**Homo sapiens ANO10 – Anoctamin-10 (entries 1 to 283 of 566)**

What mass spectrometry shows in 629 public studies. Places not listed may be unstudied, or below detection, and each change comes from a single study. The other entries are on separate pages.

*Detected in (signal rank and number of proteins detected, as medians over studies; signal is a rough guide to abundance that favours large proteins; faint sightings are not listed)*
- Hs 578T cells  rank 470 of 5800 (1 study)
- hepatic stellate cells  rank 520 of 6400 (1 study)
- valve interstitial cells  rank 580 of 7600 (1 study)
- proximal tubular epithelial cells  rank 740 of 6400 (1 study)
- hepatocytes  rank 630 of 4500 (5 studies, 590 to 1400)
- placenta barrier model  rank 820 of 7000 (1 study)
- osteoblasts  rank 1000 of 7100 (1 study)
- iPSC-derived endothelial cells  rank 1100 of 6700 (1 study)
- liver sinusoidal endothelial cells  rank 1100 of 6800 (1 study)
- MRC-5 cells (Homo sapiens with Simian adenovirus Y25 with Severe acute respiratory syndrome coronavirus 2)  rank 1100 of 5900 (1 study)
- Purkinje cells  rank 830 of 3400 (1 study)
- fibroblasts (Homo sapiens with Human betaherpesvirus 5)  rank 1200 of 6900 (1 study)
- kidney tubular epithelial cells  rank 1400 of 9200 (1 study)
- temporal artery  rank 940 of 4200 (1 study)
- organotypic epidermis  rank 1200 of 6700 (1 study)
- blood outgrowth endothelial cells  rank 1400 of 8300 (1 study)
- Tig120 fibroblasts  rank 900 of 3500 (1 study)
- HFF-1 cells (Homo sapiens with Human betaherpesvirus 5)  rank 1100 of 5100 (1 study)
- jejunal enterocytes  rank 1200 of 6200 (1 study)
- HFFF-TERT fibroblasts (Homo sapiens with Human betaherpesvirus 5)  rank 1300 of 7000 (2 studies, 1100 to 1500)
- fibroblasts (Homo sapiens with Murine respirovirus)  rank 1400 of 7300 (1 study)
- HFFF-TERT fibroblasts (Homo sapiens with human cytomegalovirus)  rank 1200 of 5800 (1 study)
- gingival fibroblasts (Homo sapiens with Human alphaherpesvirus 1)  rank 1200 of 5200 (1 study)
- 3D bone model  rank 960 of 3300 (1 study)
- blood neutrophils  rank 1100 of 3900 (8 studies, middle half 970 to 1300)
- fibroblasts  rank 1400 of 5700 (6 studies, 960 to 2000)
- HCCLM3 cells  rank 1400 of 5800 (1 study)
- lung endothelial cells  rank 1700 of 8500 (1 study)
- liver spheroids  rank 1400 of 5900 (1 study)
- colon goblet cells  rank 1500 of 6800 (1 study)
- adipocytes  rank 1100 of 3700 (2 studies, 1000 to 1300)
- cardiac endothelial cells  rank 1700 of 8400 (1 study)
- HFFF2 cells  rank 1500 of 6700 (1 study)
- MRC-5 cells  rank 1300 of 4700 (2 studies, 1100 to 1500)
- kidney endothelial cells  rank 1700 of 8500 (1 study)
- HFFF-TERT fibroblasts  rank 1600 of 6900 (2 studies, 1300 to 1800)
- liver endothelial cells  rank 1700 of 8400 (1 study)
- 2-cell embryo  rank 1500 of 6100 (1 study)
- cultured adipocytes  rank 1500 of 6000 (1 study)
- induced hepatocytes  rank 1500 of 5900 (1 study)
- olfactory neuroepithelial cells  rank 1100 of 2900 (1 study)
- HFFF-TERT fibroblasts (Homo sapiens with Vaccinia virus)  rank 1600 of 6900 (2 studies, 1400 to 1900)
- occipital artery  rank 1300 of 4200 (1 study)
- RPE1 cells  rank 1400 of 5100 (2 studies, 1200 to 1700)
- dermal fibroblasts  rank 1500 of 5700 (8 studies, middle half 910 to 2000)
- pelvis bone marrow  rank 1600 of 5500 (1 study)
- iPSC-derived midbrain progenitor cells  rank 1700 of 6700 (1 study)
- N/TERT-1 keratinocytes  rank 1800 of 6900 (1 study)
- melanoma  rank 1800 of 7300 (1 study)
- U-87 MG cells  rank 1800 of 7400 (3 studies, 790 to 2400)
- intestinal epithelial cell monolayers  rank 1600 of 5500 (1 study)
- neutrophils  rank 1200 of 3100 (4 studies, 1000 to 1800)
- blood platelets  rank 1300 of 3700 (2 studies, 1300 to 1400)
- cancer-associated fibroblasts  rank 1800 of 6700 (2 studies, 1600 to 2000)
- WM239A cells  rank 1900 of 7200 (1 study)
- hTERT RPE-1 cells  rank 1900 of 7100 (3 studies, 1900 to 4200)
- glioma stem cells  rank 1900 of 7000 (3 studies, 1500 to 2400)
- bile duct  rank 1500 of 4600 (1 study)
- SGBS preadipocytes  rank 1100 of 2600 (1 study)
- germinal vesicle oocytes  rank 1800 of 6000 (1 study)
- iPSC-derived cardioids  rank 1600 of 4600 (1 study)
- HFFF2 cells (Homo sapiens with Human betaherpesvirus 5)  rank 1900 of 6800 (1 study)
- SaOS-2 cells  rank 2000 of 7000 (1 study)
- retinal pigment epithelium  rank 2000 of 7100 (1 study)
- brain endothelial cells  rank 2200 of 8500 (1 study)
- myoblasts (Homo sapiens with Zika virus)  rank 1400 of 3300 (1 study)
- CA1 region of hippocampus  rank 1800 of 5300 (1 study)
- BT-549 cells  rank 2000 of 7000 (3 studies, 1900 to 4400)
- fibroblasts (Homo sapiens with human cytomegalovirus)  rank 2000 of 6600 (1 study)
- jejunal mucosa  rank 2000 of 6400 (1 study)
- limbal epithelial stem cells  rank 1600 of 4100 (1 study)
- myoblasts  rank 1500 of 3400 (1 study)
- vertebra bone marrow  rank 1900 of 5400 (1 study)
- meibomian gland carcinoma cells  rank 1600 of 3800 (1 study)
- synovial membrane  rank 2100 of 7000 (1 study)
- placental villi  rank 1500 of 3200 (1 study)
- bone marrow mesenchymal stem cells  rank 1900 of 5500 (2 studies, 1500 to 2400)
- HFF-1 cells (Homo sapiens with Monkeypox virus)  rank 1400 of 3000 (1 study)
- ARPE-19 cells  rank 2100 of 6600 (2 studies, 2100 to 2200)
- skin fibroblasts  rank 1600 of 3900 (8 studies, middle half 1500 to 1800)
- myospheres  rank 1300 of 2500 (1 study)
- U251 cells  rank 2100 of 6600 (2 studies, 1400 to 2900)
- enteroids  rank 2100 of 6300 (1 study)
- IMR-90 cells  rank 2300 of 7500 (1 study)
- blastocyst  rank 2000 of 5800 (1 study)
- blood  rank 1600 of 3400 (1 study)
- mesangial cells  rank 2200 of 6800 (1 study)
- pleura  rank 2000 of 5500 (1 study)
- OVCAR-8 cells  rank 2100 of 6300 (2 studies, 1600 to 2700)
- HFF-1 cells  rank 1900 of 4700 (4 studies, 1300 to 2600)
- foreskin fibroblasts  rank 1500 of 3000 (3 studies, 870 to 1800)
- thoracic aorta  rank 2300 of 6800 (1 study)
- hepatocyte-like cells  rank 1600 of 3300 (1 study)
- MDA-MB-415 cells  rank 1800 of 4000 (1 study)
- aortic endothelial cells  rank 2200 of 6100 (2 studies, 2100 to 2200)
- colon  rank 1900 of 4400 (4 studies, 1600 to 2700)
- podocytes  rank 1500 of 2900 (1 study)
- T47D cells  rank 1900 of 4700 (6 studies, 1400 to 3300)
- bone marrow mesenchymal stromal cells  rank 2000 of 4800 (2 studies, 1400 to 2600)
- vertebra  rank 2200 of 5700 (1 study)
- A549-ACE2 cells (Homo sapiens with Severe acute respiratory syndrome-related coronavirus)  rank 2200 of 5700 (1 study)
- MFM223 and MDA-MB-231 cells  rank 2400 of 6900 (1 study)
- OKF6/TERT1 cells  rank 1900 of 4100 (1 study)
- HUVEC  rank 2400 of 6500 (5 studies, 580 to 2700)
- placental villi (Homo sapiens with Zika virus)  rank 1700 of 3200 (1 study)
- skull  rank 2100 of 5100 (1 study)
- stem cell-derived cerebral organoids  rank 2200 of 5600 (1 study)
- platelets  rank 1700 of 3500 (4 studies, 850 to 1800)
- pericytes  rank 2400 of 6500 (1 study)
- brown adipocytes  rank 1600 of 3100 (1 study)
- dermal lymphatic endothelial cells  rank 2000 of 4600 (1 study)
- epidermis  rank 1300 of 1900 (1 study)
- 1321N1 cells  rank 3100 of 11000 (1 study)
- LM2 cells  rank 2600 of 7400 (1 study)
- bladder cancer cell lines  rank 2100 of 4900 (1 study)
- meninges  rank 1500 of 2400 (1 study)
- hepatocyte spheroids  rank 1700 of 3200 (3 studies, 1200 to 1800)
- olfactory bulb  rank 1800 of 3300 (1 study)
- breast tumor  rank 2500 of 6700 (1 study)
- coronary artery endothelial cells  rank 2100 of 4800 (1 study)
- A-498 cells  rank 2600 of 7400 (1 study)
- LX-2 cells  rank 2600 of 7300 (2 studies, 2500 to 2700)
- pancreatic duct-like organoids  rank 2000 of 4200 (1 study)
- low-density neutrophils  rank 1700 of 3200 (1 study)
- transplanted colon organoids  rank 2100 of 4700 (1 study)
- renal proximal tubular epithelial cells (Homo sapiens with BK polyomavirus)  rank 2700 of 7500 (1 study)
- MEG-01 cells  rank 2700 of 7300 (2 studies, 1500 to 3800)
- HT-1080 cells  rank 2800 of 8200 (3 studies, 2200 to 2800)
- glioblastoma cells  rank 2600 of 7200 (3 studies, 1900 to 3600)
- T24 cells  rank 2700 of 7700 (2 studies, 2500 to 3000)
- iPS cells  rank 2600 of 7100 (2 studies, 2400 to 2900)
- skin organoid epidermis  rank 2600 of 7100 (1 study)
- D283 Med cells  rank 3100 of 9600 (1 study)
- prefrontal cortex  rank 2900 of 8500 (1 study)
- PC-3 cells  rank 2500 of 6400 (9 studies, middle half 1600 to 3100)
- A549 cells (Homo sapiens with Influenza A virus)  rank 2900 of 8800 (2 studies, 2900 to 3000)
- induced neurons  rank 2700 of 7600 (3 studies, 2400 to 5400)
- SW1463 cells  rank 2900 of 8600 (1 study)
- cardiac fibroblasts  rank 2000 of 3900 (1 study)
- endothelial colony forming cells  rank 2900 of 8300 (1 study)
- pancreatic cancer cells  rank 2500 of 6300 (1 study)
- GAMG cells  rank 2700 of 7000 (2 studies, 1400 to 3900)
- synovial fibroblasts  rank 2500 of 6000 (1 study)
- SU.86.86 cells  rank 2800 of 7900 (1 study)
- substantia nigra  rank 2300 of 5200 (1 study)
- renal proximal tubular epithelial cells  rank 2800 of 7500 (1 study)
- pheochromocytoma cells  rank 1900 of 3600 (1 study)
- skeletal muscle  rank 2200 of 4700 (3 studies, 2200 to 2400)
- A549-ACE2 cells  rank 2500 of 6000 (2 studies, 2200 to 2800)
- endothelial cells  rank 2100 of 4300 (1 study)
- HSMM-C3 cells  rank 2100 of 4100 (1 study)
- HFE145 cells  rank 1600 of 2400 (1 study)
- MCF-7 cells  rank 2600 of 6700 (14 studies, middle half 2200 to 3900)
- osteosarcoma cells  rank 2700 of 7100 (1 study)
- Huh7 cells (Homo sapiens with SARS coronavirus)  rank 2600 of 6500 (1 study)
- intestinal organoid monolayers (Homo sapiens with microbial community)  rank 2600 of 6300 (1 study)
- white matter  rank 2700 of 6900 (1 study)
- K029A cells  rank 2600 of 6600 (1 study)
- MCF7-TR cells  rank 1800 of 3100 (1 study)
- glioblastoma stem cells  rank 1600 of 2500 (1 study)
- Huh7 cells (Homo sapiens with MERS coronavirus)  rank 2700 of 6900 (1 study)
- A549-ACE2 cells (Homo sapiens with Severe acute respiratory syndrome coronavirus 2)  rank 2500 of 6000 (2 studies, 2300 to 2800)
- adipose tissue mast cells  rank 1800 of 3000 (1 study)
- giant cell tumor of bone cells  rank 2800 of 7000 (1 study)
- MCF10A cells  rank 2800 of 7200 (5 studies, 2200 to 3700)
- peripheral blood mononuclear cells  rank 2600 of 6300 (3 studies, 1800 to 3400)
- coronary artery smooth muscle cells  rank 2000 of 3600 (2 studies, 1800 to 2200)
- pelvis  rank 2500 of 5400 (1 study)
- OMM2.3 cells  rank 1900 of 3300 (1 study)
- OVCAR-3 cells  rank 3100 of 8700 (2 studies, 2600 to 3600)
- hepatic progenitor cells  rank 2000 of 3400 (1 study)
- myotubes  rank 2300 of 4800 (1 study)
- mitral valve  rank 1800 of 3000 (1 study)
- ileum  rank 2000 of 3500 (1 study)
- cultured cancer cells  rank 3100 of 8300 (1 study)
- Huh7 cells (Homo sapiens with Severe acute respiratory syndrome coronavirus 2)  rank 3000 of 7600 (1 study)
- iPSC-derived astrocytes  rank 2800 of 6800 (4 studies, 1900 to 3900)
- hippocampus  rank 2500 of 5300 (1 study)
- low-grade serous ovarian cancer cells  rank 2000 of 3400 (1 study)
- U2OS cells  rank 2800 of 6700 (9 studies, middle half 1500 to 3900)
- brain microvascular endothelial cells  rank 2500 of 5100 (4 studies, 1700 to 2600)
- K562 cells  rank 2900 of 7000 (13 studies, middle half 2700 to 3700)
- embryonic stem cells  rank 3100 of 8100 (4 studies, 2300 to 3400)
- HPAC cells  rank 2700 of 6100 (1 study)
- skin mast cells  rank 1900 of 2900 (1 study)
- WI-38 cells  rank 1700 of 2500 (1 study)
- lung microvascular endothelial cells  rank 2400 of 4600 (1 study)
- femoral artery  rank 2100 of 3600 (1 study)
- skull bone marrow  rank 2300 of 4300 (1 study)
- A549-hACE2 cells (Homo sapiens with Severe acute respiratory syndrome coronavirus 2)  rank 2900 of 6700 (1 study)
- neural stem cells  rank 3200 of 8400 (2 studies, 3200 to 3300)
- NCI-H1568 cells  rank 3000 of 7200 (1 study)
- SK-MEL-28 cells  rank 3700 of 11000 (1 study)
- iris  rank 1900 of 2800 (1 study)
- A549-hACE2 cells  rank 2900 of 6700 (1 study)
- LPS141 cells  rank 2900 of 6600 (1 study)
- keratinocytes  rank 2200 of 3800 (3 studies, 2200 to 2300)
- skeletal muscle myotubes  rank 2100 of 3400 (2 studies, 2000 to 2200)
- BT-20 cells  rank 2800 of 6000 (2 studies, 2700 to 2900)
- Huh7 cells  rank 3100 of 7600 (7 studies, 2500 to 4200)
- nasal mucosa  rank 2300 of 4000 (1 study)
- kidney  rank 2400 of 4500 (3 studies, 2200 to 2600)
- tonsil  rank 2600 of 5000 (1 study)
- testis  rank 2800 of 5700 (1 study)
- bronchial epithelial cells (Homo sapiens with Severe acute respiratory syndrome coronavirus 2)  rank 2700 of 5400 (1 study)
- bronchial epithelial cells (Homo sapiens with Severe acute respiratory syndrome-related coronavirus)  rank 2700 of 5400 (1 study)
- MDA-MB-231 cells  rank 2700 of 5700 (19 studies, middle half 2200 to 3200)
- 1BR3-hTERT cells  rank 3100 of 7400 (1 study)
- mesenchymal stem cells  rank 2500 of 4800 (4 studies, 1200 to 4300)
- Caco-2 cells (Homo sapiens with Severe acute respiratory syndrome coronavirus 2)  rank 3200 of 7400 (1 study)
- astrocytes  rank 2700 of 5600 (1 study)
- RCC4 cells  rank 2900 of 6300 (1 study)
- metastatic pancreatic ductal adenocarcinoma tumor  rank 3100 of 7000 (1 study)
- macrophages  rank 2300 of 3900 (1 study)
- Calu-3 cells  rank 3200 of 7400 (2 studies, 2300 to 4100)
- MDA-MB-468 cells  rank 3900 of 11000 (1 study)
- induced pluripotent stem cells  rank 3300 of 7700 (14 studies, middle half 2400 to 3700)
- lung tumor  rank 3000 of 6600 (3 studies, 2400 to 3100)
- iPSC-derived astrocytes (Homo sapiens with JC polyomavirus)  rank 3300 of 7600 (1 study)
- RD cells  rank 3300 of 7700 (2 studies, 2300 to 4300)
- cholangiocytes  rank 3300 of 7500 (1 study)
- iPSC-derived cortical neurons  rank 2600 of 4600 (1 study)
- bronchial epithelial cells  rank 2600 of 4600 (2 studies, 2500 to 2600)
- skin  rank 2500 of 4200 (4 studies, 2100 to 2700)
- pericytes (Homo sapiens with Human immunodeficiency virus 1 with Severe acute respiratory syndrome coronavirus 2)  rank 3100 of 6500 (1 study)
- SK-HEP-1 cells  rank 2300 of 3600 (1 study)
- BJ-5ta cells  rank 3100 of 6400 (1 study)
- KYSE-270 cells  rank 3500 of 8300 (1 study)
- iPSC-derived neurons  rank 3200 of 6900 (3 studies, 3100 to 4700)
- granulosa cells  rank 2600 of 4600 (3 studies, 2300 to 3000)
- HFF cells infected with parasites (Toxoplasma gondii with Homo sapiens)  rank 2500 of 4000 (1 study)
- AC16 cells  rank 3100 of 6500 (2 studies, 2800 to 3500)
- pancreatic stellate cells  rank 2500 of 4200 (1 study)
- pancreatic islets  rank 3000 of 5800 (2 studies, 1900 to 4100)
- NB1 cells  rank 3600 of 8300 (2 studies, 3400 to 3800)
- SCC13 cells  rank 2600 of 4400 (1 study)
- olfactory mucosa  rank 2300 of 3300 (1 study)
- brain  rank 2900 of 5500 (2 studies, 2500 to 3400)
- AML cells  rank 2900 of 5400 (2 studies, 2600 to 3100)
- HMC3 cells  rank 3500 of 8100 (2 studies, 2700 to 4400)
- NCI-H929 cells  rank 3600 of 8500 (1 study)
- breast  rank 3400 of 7300 (1 study)
- liver  rank 2900 of 5400 (10 studies, middle half 2000 to 4000)
- HCT116 cells  rank 3700 of 9000 (3 studies, 1400 to 5000)
- lentoid bodies  rank 3700 of 8700 (1 study)
- mammary xenograft tumor (Homo sapiens with Mus musculus)  rank 3600 of 8300 (1 study)
- myocardium  rank 3100 of 6000 (1 study)
- THP-1 macrophages  rank 3000 of 5500 (3 studies, 1700 to 3800)
- DLD-1 cells  rank 3800 of 9300 (2 studies, 3000 to 4700)
- pericytes (Homo sapiens with Severe acute respiratory syndrome coronavirus 2)  rank 3200 of 6500 (1 study)
- JJN-3 cells  rank 3700 of 8400 (1 study)
- dermal microvascular endothelial cells  rank 3300 of 6700 (2 studies, 3000 to 3500)
- Merkel cell carcinoma xenograft tumor (Homo sapiens with Mus musculus)  rank 4200 of 11000 (1 study)
- low-grade serous ovarian carcinoma cell lines  rank 3000 of 5500 (1 study)
- HEL92.1.7 cells  rank 3100 of 5800 (1 study)
- neural progenitor cells  rank 3500 of 7500 (2 studies, 3000 to 4000)
- LS180 cells  rank 4200 of 11000 (1 study)
- GSC456 glioblastoma stem cells  rank 3400 of 7000 (1 study)
- 293T cells  rank 3600 of 7600 (1 study)
- CuFi-5 cells  rank 2500 of 3700 (1 study)
- SW480 cells  rank 3400 of 6900 (5 studies, 1700 to 4400)
- colorectal adenoma  rank 3200 of 6300 (2 studies, 3000 to 3500)
- pluripotent stem cells  rank 3100 of 5600 (1 study)
- A549 cells  rank 3500 of 7200 (19 studies, middle half 3100 to 4000)
- cerebral organoids  rank 3400 of 6800 (5 studies, 2100 to 5100)
- A549 cells (Homo sapiens with Simian adenovirus Y25 with Severe acute respiratory syndrome coronavirus 2)  rank 3300 of 6400 (1 study)
- LS1034 cells  rank 3700 of 7900 (1 study)
- 293T cells (Homo sapiens with Severe acute respiratory syndrome coronavirus 2)  rank 3600 of 7600 (1 study)
- HCC1937 cells  rank 2600 of 4100 (1 study)
- patient-derived tumoroids  rank 3400 of 6600 (1 study)
- HepG2 cells  rank 3600 of 7500 (12 studies, middle half 3000 to 4200)
- colon mucosa  rank 2800 of 4600 (2 studies, 2700 to 3000)
- hESC-derived organoids  rank 3500 of 7200 (1 study)
- differentiated neural progenitor cells  rank 3200 of 5900 (1 study)
- cerebral cortex  rank 3100 of 5500 (2 studies, 2900 to 3400)
- cervical squamous cell carcinoma cells  rank 3400 of 6300 (1 study)
- HLE-B3 cells  rank 2900 of 4600 (1 study)
- lung  rank 4000 of 8800 (3 studies, 3400 to 4200)
- MDA-MB-231-LM2 cells  rank 3200 of 5600 (1 study)
- embryoid bodies  rank 3600 of 7200 (1 study)
- iPSC-derived cardiomyocytes  rank 3400 of 6500 (3 studies, 3100 to 3700)
- Panc-1 cells  rank 3400 of 6600 (5 studies, 2300 to 5400)
- soleus muscle  rank 3200 of 5800 (1 study)